Bos taurus MRPL3 – Large ribosomal subunit protein uL3m [Q3ZBX6]

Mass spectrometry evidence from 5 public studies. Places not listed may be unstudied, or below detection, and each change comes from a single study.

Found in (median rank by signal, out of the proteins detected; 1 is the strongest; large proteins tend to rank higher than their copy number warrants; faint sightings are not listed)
- granulosa cells [rank 1500 of 4100 (1 study)]
- myoblasts [rank 1700 of 4800 (1 study)]
- MDBK cells [rank 1400 of 3100 (1 study)]
- MDBK cells (Bos taurus with Caprine alphaherpesvirus 1) [rank 1400 of 3100 (1 study)]
- kidney [rank 2600 of 5200 (1 study)]

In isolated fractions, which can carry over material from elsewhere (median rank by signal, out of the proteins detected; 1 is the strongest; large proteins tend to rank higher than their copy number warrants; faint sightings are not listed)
- heart, mitochondria [rank 770 of 3500 (1 study)]